## Usp22 (Ubiquitin carboxyl-terminal hydrolase) in Rattus norvegicus [D3ZTX7]

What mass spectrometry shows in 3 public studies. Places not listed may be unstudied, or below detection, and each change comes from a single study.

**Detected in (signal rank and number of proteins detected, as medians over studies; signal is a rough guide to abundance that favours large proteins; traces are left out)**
PC12 cells — rank 2200 of 3900 (1 study)
INS-1E cells — rank 6600 of 10000 (1 study)

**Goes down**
rat INS-1E insulinoma cells; thapsigargin 200 nM (16 h) vs untreated: 1.4× (n=2)
rat INS-1E insulinoma cells; thapsigargin 200 nM (24 h) vs untreated: 1.3× (n=2)